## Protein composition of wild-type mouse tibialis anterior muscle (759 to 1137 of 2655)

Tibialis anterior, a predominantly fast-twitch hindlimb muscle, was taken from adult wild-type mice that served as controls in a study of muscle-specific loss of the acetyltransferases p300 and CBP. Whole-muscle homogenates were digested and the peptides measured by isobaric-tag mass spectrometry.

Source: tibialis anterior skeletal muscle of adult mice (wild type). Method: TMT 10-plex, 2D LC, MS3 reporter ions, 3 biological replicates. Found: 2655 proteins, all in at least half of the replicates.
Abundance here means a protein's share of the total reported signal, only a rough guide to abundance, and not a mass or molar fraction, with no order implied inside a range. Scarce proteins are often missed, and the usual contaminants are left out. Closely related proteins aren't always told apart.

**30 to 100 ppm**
Mitochondrial potassium channel ATP-binding subunit (Abcb8) [Q9CXJ4]; ATP-binding cassette sub-family C member 9 (Abcc9) [P70170]; sn-1-specific diacylglycerol lipase ABHD11 (Abhd11) [Q8K4F5]; Actin-binding Rho-activating protein (Abra) [Q8BUZ1]; Short/branched chain specific acyl-CoA dehydrogenase, mitochondrial (Acadsb) [Q9DBL1]; Acyl-coenzyme A thioesterase 2, mitochondrial (Acot2) [Q9QYR9]; Lysophosphatidic acid phosphatase type 6 (Acp6) [Q8BP40]; Long-chain-fatty-acid--CoA ligase 6 (Acsl6) [Q91WC3]; Alpha-actinin-1 (Actn1) [Q7TPR4]; Actin-related protein 2 (Actr2) [P61161]; Acylphosphatase-1 (Acyp1) [P56376]; ADP-ribosylhydrolase ARH1 (Adprh) [P54923]; Protein argonaute-2 (Ago2) [Q8CJG0]; AHNAK nucleoprotein 2 (Ahnak2) [E9PYB0]; Activator of 90 kDa heat shock protein ATPase homolog 1 (Ahsa1) [Q8BK64]; Adenylate kinase 2, mitochondrial (Ak2) [Q9WTP6]; GTP:AMP phosphotransferase AK3, mitochondrial (Ak3) [Q9WTP7]; Aldo-keto reductase family 1 member A1 (Akr1a1) [Q9JII6]; 1,5-anhydro-D-fructose reductase (Akr1e2) [Q9DCT1]; Succinate-semialdehyde dehydrogenase, mitochondrial (Aldh5a1) [Q8BWF0]; Alpha-protein kinase 3 (Alpk3) [Q924C5]; Ankyrin-3 (Ank3) [G5E8K5]; Annexin A1 (Anxa1) [P10107]; Annexin A3 (Anxa3) [O35639]; Annexin A4 (Anxa4) [P97429].
AP-2 complex subunit alpha-2 (Ap2a2) [P17427]; Methylthioribulose-1-phosphate dehydratase (Apip) [Q9WVQ5]; Adipocyte plasma membrane-associated protein (Apmap) [Q9D7N9]; Beta-2-glycoprotein 1 (Apoh) [Q01339]; Adenine phosphoribosyltransferase (Aprt) [P08030]; PRA1 family protein 3 (Arl6ip5) [Q8R5J9]; Damage-control phosphatase ARMT1 (Armt1) [A6H630]; Aspartyl/asparaginyl beta-hydroxylase (Asph) [Q8BSY0]; Sodium/potassium-transporting ATPase subunit alpha-1 (Atp1a1) [Q8VDN2]; ATP synthase F(0) complex subunit k, mitochondrial (Atp5mk) [Q78IK2]; V-type proton ATPase catalytic subunit A (Atp6v1a) [P50516]; Barrier-to-autointegration factor (Banf1) [O54962]; B-cell receptor-associated protein 29 (Bcap29) [Q61334]; Bleomycin hydrolase (Blmh) [Q8R016]; Bisphosphoglycerate mutase (Bpgm) [P15327]; eIF5-mimic protein 1 (Bzw2) [Q91VK1]; Caldesmon 1 (Cald1) [E9QA15]; Calcium/calmodulin-dependent protein kinase type II subunit alpha (Camk2a) [P11798]; Calcium/calmodulin-dependent protein kinase type II subunit beta (Camk2b) [P28652]; Calcium/calmodulin-dependent protein kinase type II subunit delta (Camk2d) [Q6PHZ2]; Cullin-associated NEDD8-dissociated protein 1 (Cand1) [Q6ZQ38]; Calpain small subunit 1 (Capns1) [O88456]; Caveolae-associated protein 3 (Cavin3) [Q91VJ2]; Carbonyl reductase [NADPH] 1 (Cbr1) [P48758]; Carbonyl reductase [NADPH] 2 (Cbr2) [P08074].
Hsp90 co-chaperone Cdc37 (Cdc37) [Q61081]; Cadherin-13 (Cdh13) [Q9WTR5]; Carboxylesterase 1D (Ces1d) [Q8VCT4]; Cysteine and histidine-rich domain-containing protein 1 (Chordc1) [Q9D1P4]; Creatine kinase B-type (Ckb) [Q04447]; ATP-dependent Clp protease proteolytic subunit, mitochondrial (Clpp) [O88696]; Clathrin light chain B (Cltb) [Q6IRU5]; Clusterin (Clu) [Q06890]; CCHC-type zinc finger nucleic acid binding protein (Cnbp) [P53996]; Cytochrome c oxidase assembly factor 7 (Coa7) [Q921H9]; Collagen alpha-1(IV) chain (Col4a1) [P02463]; Collagen alpha-6(VI) chain (Col6a6) [Q8C6K9]; Catechol O-methyltransferase (Comt) [O88587]; Coatomer subunit alpha (Copa) [Q8CIE6]; Coatomer subunit beta (Copb1) [Q9JIF7]; COP9 signalosome complex subunit 2 (Cops2) [P61202]; COP9 signalosome complex subunit 3 (Cops3) [O88543]; COP9 signalosome complex subunit 5 (Cops5) [O35864]; COP9 signalosome complex subunit 6 (Cops6) [O88545]; Ubiquinone biosynthesis O-methyltransferase, mitochondrial (Coq3) [Q8BMS4]; Coronin-6 (Coro6) [Q920M5]; Adapter molecule crk (Crk) [Q64010]; Peroxisomal carnitine O-octanoyltransferase (Crot) [Q9DC50]; Quinone oxidoreductase (Cryz) [P47199]; Cold shock domain-containing protein E1 (Csde1) [Q91W50].
Cysteine and glycine-rich protein 3 (Csrp3) [P50462]; Cystatin-C (Cst3) [P21460]; Protein CutA (Cuta) [Q9CQ89]; CXXC motif containing zinc binding protein (Czib) [Q8BHG2]; Dynactin subunit 1 (Dctn1) [O08788]; Dynactin subunit 2 (Dctn2) [Q99KJ8]; Dynactin subunit 3 (Dctn3) [Q9Z0Y1]; Dolichyl-diphosphooligosaccharide--protein glycosyltransferase 48 kDa subunit (Ddost) [O54734]; Probable ATP-dependent RNA helicase DDX5 (Ddx5) [Q61656]; Probable ATP-dependent RNA helicase DDX6 (Ddx6) [P54823]; D-glutamate cyclase, mitochondrial (Dglucy) [Q8BH86]; Trans-1,2-dihydrobenzene-1,2-diol dehydrogenase (Dhdh) [Q9DBB8]; Dehydrogenase/reductase SDR family member 11 (Dhrs11) [Q3U0B3]; Protein diaphanous homolog 1 (Diaph1) [O08808]; DnaJ homolog subfamily A member 3, mitochondrial (Dnaja3) [Q99M87]; Dihydropyrimidinase-related protein 3 (Dpysl3) [Q62188]; Cytoplasmic dynein 1 intermediate chain 2 (Dync1i2) [O88487]; Dynein light chain 1, cytoplasmic (Dynll1) [P63168]; Dynein light chain 2, cytoplasmic (Dynll2) [Q9D0M5]; Dynein light chain roadblock-type 1 (Dynlrb1) [P62627]; Early endosome antigen 1 (Eea1) [Q8BL66]; EH domain-binding protein 1-like protein 1 (Ehbp1l1) [Q99MS7]; EH domain-containing protein 4 (Ehd4) [Q9EQP2]; Eukaryotic translation initiation factor 2A (Eif2a) [Q8BJW6]; Eukaryotic translation initiation factor 2 subunit 2 (Eif2s2) [Q99L45].
Eukaryotic translation initiation factor 3 subunit A (Eif3a) [P23116]; Eukaryotic translation initiation factor 3 subunit B (Eif3b) [Q8JZQ9]; Eukaryotic translation initiation factor 3 subunit C (Eif3c) [Q8R1B4]; Eukaryotic translation initiation factor 3 subunit E (Eif3e) [P60229]; Eukaryotic translation initiation factor 3 subunit L (Eif3l) [Q8QZY1]; Eukaryotic translation initiation factor 4 gamma 2 (Eif4g2) [Q62448]; Elongin-C (Eloc) [P83940]; ER membrane protein complex subunit 1 (Emc1) [Q8C7X2]; Echinoderm microtubule-associated protein-like 2 (Eml2) [Q7TNG5]; Protein 4.1 (Epb41) [P48193]; Endoplasmic reticulum resident protein 44 (Erp44) [Q9D1Q6]; Extended synaptotagmin-1 (Esyt1) [Q3U7R1]; Persulfide dioxygenase ETHE1, mitochondrial (Ethe1) [Q9DCM0]; Oxaloacetate tautomerase FAHD1, mitochondrial (Fahd1) [Q8R0F8]; Protein FAM162A (Fam162a) [Q9D6U8]; Phenylalanine--tRNA ligase beta subunit (Farsb) [Q9WUA2]; Fermitin family homolog 2 (Fermt2) [Q8CIB5]; FH1/FH2 domain-containing protein 1 (Fhod1) [Q6P9Q4]; Mitochondrial fission 1 protein (Fis1) [Q9CQ92]; Filamin-B (Flnb) [Q80X90]; Fructosamine-3-kinase (Fn3k) [Q9ER35]; Fibronectin type III and SPRY domain-containing protein 2 (Fsd2) [Q8BZ52]; RNA-binding protein FUS (Fus) [P56959]; Neutral alpha-glucosidase C (Ganc) [Q8BVW0]; ATPase GET3 (Get3) [O54984].
Glutamine synthetase (Glul) [P15105]; Guanine nucleotide-binding protein G(s) subunit alpha isoforms XLas (Gnas) [Q6R0H7]; Guanine nucleotide-binding protein G(I)/G(S)/G(T) subunit beta-2 (Gnb2) [P62880]; Gephyrin (Gphn) [Q8BUV3]; Alanine aminotransferase 1 (Gpt) [Q8QZR5]; Alanine aminotransferase 2 (Gpt2) [Q8BGT5]; Phospholipid hydroperoxide glutathione peroxidase GPX4 (Gpx4) [O70325]; Growth factor receptor-bound protein 2 (Grb2) [Q60631]; Glycogen synthase kinase-3 beta (Gsk3b) [Q9WV60]; Glutathione reductase, mitochondrial (Gsr) [P47791]; Glutathione S-transferase A4 (Gsta4) [P24472]; Glutathione S-transferase P 1 (Gstp1) [P19157]; Maleylacetoacetate isomerase (Gstz1) [Q9WVL0]; Very-long-chain (3R)-3-hydroxyacyl-CoA dehydratase 1 (Hacd1) [Q9QY80]; Holocytochrome c-type synthase (Hccs) [P53702]; Haloacid dehalogenase-like hydrolase domain-containing protein 2 (Hdhd2) [Q3UGR5]; Vigilin (Hdlbp) [Q8VDJ3]; High mobility group protein B1 (Hmgb1) [P63158]; Hydroxymethylglutaryl-CoA lyase, mitochondrial (Hmgcl) [P38060]; Heme oxygenase 2 (Hmox2) [O70252]; Heterogeneous nuclear ribonucleoprotein A/B (Hnrnpab) [Q99020]; Heterogeneous nuclear ribonucleoproteins C1/C2 (Hnrnpc) [Q9Z204]; Heterogeneous nuclear ribonucleoprotein L (Hnrnpl) [Q8R081]; Heterogeneous nuclear ribonucleoprotein M (Hnrnpm) [Q9D0E1]; Peroxisomal multifunctional enzyme type 2 (Hsd17b4) [P51660].
Heat shock protein beta-8 (Hspb8) [Q9JK92]; Heat shock protein 105 kDa (Hsph1) [Q61699]; Hypoxia up-regulated protein 1 (Hyou1) [Q9JKR6]; Isoleucine--tRNA ligase, cytoplasmic (Iars1) [Q8BU30]; Insulin-degrading enzyme (Ide) [Q9JHR7]; Immunoglobulin kappa constant (Igkc) [P01837]; Scaffold protein ILK (Ilk) [O55222]; Inositol monophosphatase 1 (Impa1) [O55023]; Importin-7 (Ipo7) [Q9EPL8]; Ras GTPase-activating-like protein IQGAP1 (Iqgap1) [Q9JKF1]; Isochorismatase domain-containing protein 1 (Isoc1) [Q91V64]; Isochorismatase domain-containing protein 2A (Isoc2a) [P85094]; Integrin alpha-7 (Itga7) [Q61738]; Inter alpha-trypsin inhibitor, heavy chain 4 (Itih4) [A6X935]; Inosine triphosphate pyrophosphatase (Itpa) [Q9D892]; Junctional sarcoplasmic reticulum protein 1 (Jsrp1) [Q3MI48]; Kynurenine--oxoglutarate transaminase 1 (Kyat1) [Q8BTY1]; L-2-hydroxyglutarate dehydrogenase, mitochondrial (L2hgdh) [Q91YP0]; Endoribonuclease LACTB2 (Lactb2) [Q99KR3]; Laminin subunit alpha-5 (Lama5) [Q61001]; Leucine--tRNA ligase, cytoplasmic (Lars1) [Q8BMJ2]; LIM and senescent cell antigen-like-containing domain protein 1 (Lims1) [Q99JW4]; Endoplasmic reticulum junction formation protein lunapark (Lnpk) [Q7TQ95]; Alpha-2-macroglobulin receptor-associated protein (Lrpap1) [P55302]; Leucine-rich repeat-containing protein 20 (Lrrc20) [Q8CI70].
LYR motif-containing protein 4 (Lyrm4) [Q8K215]; Protein LZIC (Lzic) [Q8K3C3]; Core histone macro-H2A.1 (Macroh2a1) [Q9QZQ8]; Amine oxidase [flavin-containing] B (Maob) [Q8BW75]; Dual specificity mitogen-activated protein kinase kinase 4 (Map2k4) [P47809]; Dual specificity mitogen-activated protein kinase kinase 6 (Map2k6) [P70236]; Mitogen-activated protein kinase 1 (Mapk1) [P63085]; Mitogen-activated protein kinase 14 (Mapk14) [P47811]; Microtubule-associated protein tau (Mapt) [P10637]; Mitochondrial antiviral-signaling protein (Mavs) [Q8VCF0]; Myelin basic protein (Mbp) [P04370]; Malignant T-cell-amplified sequence 1 (Mcts1) [Q9DB27]; Calcium uniporter protein, mitochondrial (Mcu) [Q3UMR5]; Magnesium-dependent phosphatase 1 (Mdp1) [Q9D967]; Mitofusin-1 (Mfn1) [Q811U4]; Glutathione S-transferase 3, mitochondrial (Mgst3) [Q9CPU4]; Malonyl-CoA decarboxylase, mitochondrial (Mlycd) [Q99J39]; Methylmalonyl-CoA mutase, mitochondrial (Mmut) [P16332]; Large ribosomal subunit protein bL12m (Mrpl12) [Q9DB15]; Small ribosomal subunit protein bS1m (Mrps28) [Q9CY16]; Mitochondrial peptide methionine sulfoxide reductase (Msra) [Q9D6Y7]; Mitochondrial amidoxime reducing component 2 (Mtarc2) [Q922Q1]; Mitochondrial fission process protein 1 (Mtfp1) [Q9CRB8]; Metaxin-1 (Mtx1) [P47802]; Musculoskeletal embryonic nuclear protein 1 (Mustn1) [Q99JI1].
Major vault protein (Mvp) [Q9EQK5]; Myosin-7 (Myh7) [Q91Z83]; Myosin-7B (Myh7b) [A2AQP0]; Myosin-8 (Myh8) [P13542]; Myosin regulatory light chain 2, ventricular/cardiac muscle isoform (Myl2) [P51667]; Myosin light chain 6B (Myl6b) [Q8CI43]; Myosin light chain kinase, smooth muscle (Mylk) [Q6PDN3]; Unconventional myosin-XVIIIa (Myo18a) [Q9JMH9]; Nucleosome assembly protein 1-like 4 (Nap1l4) [Q78ZA7]; Alpha-soluble NSF attachment protein (Napa) [Q9DB05]; Asparagine--tRNA ligase, cytoplasmic (Nars1) [Q8BP47]; ATP-dependent (S)-NAD(P)H-hydrate dehydratase (Naxd) [Q9CZ42]; Neutral cholesterol ester hydrolase 1 (Nceh1) [Q8BLF1]; NADH dehydrogenase [ubiquinone] 1 alpha subcomplex subunit 11 (Ndufa11) [Q9D8B4]; NADH dehydrogenase [ubiquinone] 1 alpha subcomplex subunit 12 (Ndufa12) [Q7TMF3]; NADH dehydrogenase [ubiquinone] 1 alpha subcomplex assembly factor 4 (Ndufaf4) [Q9D1H6]; NADH dehydrogenase [ubiquinone] 1 beta subcomplex subunit 9 (Ndufb9) [Q9CQJ8]; NADH dehydrogenase [ubiquinone] flavoprotein 3, mitochondrial (Ndufv3) [Q8BK30]; E3 ubiquitin-protein ligase NEDD4 (Nedd4) [P46935]; Neurofilament light polypeptide (Nefl) [P08551]; Neurofilament medium polypeptide (Nefm) [P08553]; Serine/threonine-protein kinase Nek7 (Nek7) [Q9ES74]; Nexilin (Nexn) [Q7TPW1]; Cysteine desulfurase (Nfs1) [Q9Z1J3]; Nidogen-2 (Nid2) [O88322].
Omega-amidase NIT2 (Nit2) [Q9JHW2]; Nucleolar protein 3 (Nol3) [Q9D1X0]; Nuclear protein localization protein 4 homolog (Nploc4) [P60670]; Nucleophosmin (Npm1) [Q61937]; Vesicle-fusing ATPase (Nsf) [P46460]; U8 snoRNA-decapping enzyme (Nudt16) [Q6P3D0]; Bis(5'-nucleosyl)-tetraphosphatase [asymmetrical] (Nudt2) [P56380]; Alpha-1-acid glycoprotein 1 (Orm1) [Q60590]; Ubiquitin thioesterase OTUB1 (Otub1) [Q7TQI3]; Oxidoreductase NAD-binding domain-containing protein 1 (Oxnad1) [Q8VE38]; Proliferation-associated protein 2G4 (Pa2g4) [P50580]; Protein PALS2 (Pals2) [Q9JLB0]; 4'-phosphopantetheine phosphatase (Pank4) [Q80YV4]; Poly(rC)-binding protein 1 (Pcbp1) [P60335]; Prenylcysteine oxidase 1 (Pcyox1) [Q9CQF9]; 28 kDa heat- and acid-stable phosphoprotein (Pdap1) [Q3UHX2]; Programmed cell death protein 5 (Pdcd5) [P56812]; Protein disulfide-isomerase A6 (Pdia6) [Q922R8]; PGC-1 and ERR-induced regulator in muscle protein 1 (Perm1) [Q149B8]; 5-phosphohydroxy-L-lysine phospho-lyase (Phykpl) [Q8R1K4]; Presequence protease, mitochondrial (Pitrm1) [Q8K411]; Phospholipase A-2-activating protein (Plaa) [P27612]; Plasminogen (Plg) [P20918]; Perilipin-3 (Plin3) [Q9DBG5]; Pyridoxal phosphate homeostasis protein (Plpbp) [Q9Z2Y8].
Plastin-3 (Pls3) [Q99K51]; Mitochondrial-processing peptidase subunit alpha (Pmpca) [Q9DC61]; Mitochondrial-processing peptidase subunit beta (Pmpcb) [Q9CXT8]; Serum paraoxonase/lactonase 3 (Pon3) [Q62087]; Ppfia1 protein (Ppfia1) [B2RXQ2]; Protein phosphatase 1 regulatory subunit 7 (Ppp1r7) [Q3UM45]; Serine/threonine-protein phosphatase 2A 56 kDa regulatory subunit alpha isoform (Ppp2r5a) [Q6PD03]; Protein phosphatase 3 catalytic subunit alpha (Ppp3ca) [P63328]; Calcineurin subunit B type 1 (Ppp3r1) [Q63810]; Serine/threonine-protein phosphatase 5 (Ppp5c) [Q60676]; 5'-AMP-activated protein kinase catalytic subunit alpha-2 (Prkaa2) [Q8BRK8]; cAMP-dependent protein kinase catalytic subunit alpha (Prkaca) [P05132]; Protein arginine N-methyltransferase 1 (Prmt1) [Q9JIF0]; Proline-rich protein 33 (Prr33) [Q8C494]; Periaxin (Prx) [O55103]; Peroxiredoxin-like 2A (Prxl2a) [Q9CYH2]; Proteasome subunit beta type-4 (Psmb4) [P99026]; Proteasome subunit beta type-7 (Psmb7) [P70195]; 26S proteasome regulatory subunit 6B (Psmc4) [P54775]; 26S proteasome non-ATPase regulatory subunit 14 (Psmd14) [O35593]; 26S proteasome non-ATPase regulatory subunit 4 (Psmd4) [O35226]; 26S proteasome non-ATPase regulatory subunit 8 (Psmd8) [Q9CX56]; Proteasome activator complex subunit 1 (Psme1) [P97371]; N-acetyltaurine hydrolase (Pter) [Q60866]; Prostaglandin E synthase 2 (Ptges2) [Q8BWM0].
Prostaglandin E synthase 3 (Ptges3) [Q9R0Q7]; Prostaglandin reductase 2 (Ptgr2) [Q8VDQ1]; Prothymosin alpha (Ptma) [P26350]; Parathymosin (Ptms) [Q9D0J8]; Transcriptional activator protein Pur-alpha (Pura) [P42669]; Transcriptional regulator protein Pur-beta (Purb) [O35295]; Glutamine--tRNA ligase (Qars1) [Q8BML9]; Ras-related protein Rab-12 (Rab12) [P35283]; Ras-related protein Rab-1A (Rab1a) [P62821]; Ras-related protein Rab-1B (Rab1b) [Q9D1G1]; UV excision repair protein RAD23 homolog A (Rad23a) [P54726]; Ras-related protein Ral-A (Rala) [P63321]; Ran GTPase-activating protein 1 (Rangap1) [P46061]; Arginine--tRNA ligase, cytoplasmic (Rars1) [Q9D0I9]; Reticulocalbin-2 (Rcn2) [Q8BP92]; Large ribosomal subunit protein uL11 (Rpl12) [P35979]; Large ribosomal subunit protein eL14 (Rpl14) [Q9CR57]; Large ribosomal subunit protein eL20 (Rpl18a) [P62717]; Large ribosomal subunit protein eL21 (Rpl21) [O09167]; Large ribosomal subunit protein eL22 (Rpl22) [P67984]; Large ribosomal subunit protein uL14 (Rpl23) [P62830]; Large ribosomal subunit protein eL24 (Rpl24) [Q8BP67]; Large ribosomal subunit protein eL27 (Rpl27) [P61358]; Large ribosomal subunit protein eL31 (Rpl31) [P62900]; Large ribosomal subunit protein P1 (Rplp1) [P47955].
Dolichyl-diphosphooligosaccharide--protein glycosyltransferase subunit 2 (Rpn2) [Q9DBG6]; Small ribosomal subunit protein uS19 (Rps15) [P62843]; Small ribosomal subunit protein eS21 (Rps21) [Q9CQR2]; Small ribosomal subunit protein eS24 (Rps24) [P62849]; Small ribosomal subunit protein eS26 (Rps26) [P62855]; Small ribosomal subunit protein uS7 (Rps5) [P97461]; Small ribosomal subunit protein eS6 (Rps6) [P62754]; RNA 3'-terminal phosphate cyclase (RtcA) [Q9D7H3]; NAD(P)H oxidoreductase RTN4IP1, mitochondrial (Rtn4ip1) [Q924D0]; RNA transcription, translation and transport factor protein (RTRAF) [Q9CQE8]; Small COPII coat GTPase SAR1A (Sar1a) [P36536]; Serine/threonine-protein kinase SBK2 (Sbk2) [P0C5K1]; Saccharopine dehydrogenase-like oxidoreductase (Sccpdh) [Q8R127]; Sodium channel protein type 4 subunit alpha (Scn4a) [Q9ER60]; Sodium channel regulatory subunit beta-4 (Scn4b) [Q7M729]; Sterol carrier protein 2 (Scp2) [P32020]; Epimerase family protein SDR39U1 (Sdr39u1) [Q5M8N4]; Vesicle-trafficking protein SEC22b (Sec22b) [O08547]; Antithrombin-III (Serpinc1) [P32261]; Histone-lysine N-methyltransferase SETD7 (Setd7) [Q8VHL1]; Alpha-sarcoglycan (Sgca) [P82350]; Delta-sarcoglycan (Sgcd) [P82347]; Small glutamine-rich tetratricopeptide repeat-containing protein alpha (Sgta) [Q8BJU0]; NAD-dependent protein deacetylase sirtuin-2 (Sirt2) [Q8VDQ8]; S-phase kinase-associated protein 1 (Skp1) [Q9WTX5].
Monocarboxylate transporter 1 (Slc16a1) [P53986]; Long-chain fatty acid transport protein 1 (Slc27a1) [Q60714]; Sarcolemmal membrane-associated protein (Slmap) [Q3URD3]; Small muscular protein (Smpx) [Q9DC77]; N-lysine methyltransferase SMYD2 (Smyd2) [Q8R5A0]; Staphylococcal nuclease domain-containing protein 1 (Snd1) [Q78PY7]; Spectrin alpha chain, erythrocytic 1 (Spta1) [P08032]; Sulfide:quinone oxidoreductase, mitochondrial (Sqor) [Q9R112]; Signal recognition particle receptor subunit alpha (Srpra) [Q9DBG7]; Serine/arginine-rich splicing factor 1 (Srsf1) [Q6PDM2]; Starch-binding domain-containing protein 1 (Stbd1) [Q8C7E7]; Stromal interaction molecule 1 (Stim1) [P70302]; Protein SGT1 homolog (Sugt1) [Q9CX34]; Sulfite oxidase, mitochondrial (Suox) [Q8R086]; Translational activator of cytochrome c oxidase 1 (Taco1) [Q8K0Z7]; Transgelin-2 (Tagln2) [Q9WVA4]; Threonine--tRNA ligase 2, cytoplasmic (Tars3) [Q8BLY2]; TBC1 domain family member 1 (Tbc1d1) [Q60949]; Very-long-chain enoyl-CoA reductase (Tecr) [Q9CY27]; Serotransferrin (Tf) [Q921I1]; TFG protein (Tfg) [Q9Z1A1]; Transforming growth factor-beta-induced protein ig-h3 (Tgfbi) [P82198]; Mitochondrial import inner membrane translocase subunit Tim13 (Timm13) [P62075]; Transmembrane emp24 domain-containing protein 2 (Tmed2) [Q9R0Q3]; Voltage-gated monoatomic cation channel TMEM109 (Tmem109) [Q3UBX0].
Transmembrane protein 65 (Tmem65) [Q4VAE3]; Tensin-1 (Tns1) [E9Q0S6]; Mitochondrial import receptor subunit TOM40 homolog (Tomm40) [Q9QYA2]; Mitochondrial import receptor subunit TOM70 (Tomm70) [Q9CZW5]; Tumor protein D54 (Tpd52l2) [Q9CYZ2]; Tropomyosin alpha-4 chain (Tpm4) [Q6IRU2]; Elongation factor Ts, mitochondrial (Tsfm) [Q9CZR8]; Translin (Tsn) [Q62348]; Twinfilin-2 (Twf2) [Q9Z0P5]; Thioredoxin-like protein 1 (Txnl1) [Q8CDN6]; NEDD8-activating enzyme E1 catalytic subunit (Uba3) [Q8C878]; NEDD8-conjugating enzyme Ubc12 (Ube2m) [P61082]; Ubiquitin-protein ligase E3A (Ube3a) [O08759]; E3 ubiquitin-protein ligase UBR4 (Ubr4) [A2AN08]; Ubiquitin carboxyl-terminal hydrolase isozyme L3 (Uchl3) [Q9JKB1]; Regulator of nonsense transcripts 1 (Upf1) [Q9EPU0]; Ubiquitin carboxyl-terminal hydrolase 9X (Usp9x) [P70398]; Valine--tRNA ligase (Vars1) [Q9Z1Q9]; Synaptic vesicle membrane protein VAT-1 homolog (Vat1) [Q62465]; Vacuolar protein sorting-associated protein 29 (Vps29) [Q9QZ88]; Vacuolar protein sorting-associated protein 35 (Vps35) [Q9EQH3]; von Willebrand factor A domain-containing protein 5A (Vwa5a) [Q99KC8]; Xanthine dehydrogenase/oxidase (Xdh) [Q00519]; Xin actin-binding repeat-containing protein 2 (Xirp2) [Q4U4S6]; Y-box-binding protein 3 (Ybx3) [Q9JKB3].
14-3-3 protein beta/alpha (Ywhab) [Q9CQV8]; 14-3-3 protein eta (Ywhah) [P68510]; 14-3-3 protein theta (Ywhaq) [P68254]; CAAX prenyl protease 1 homolog (Zmpste24) [Q80W54].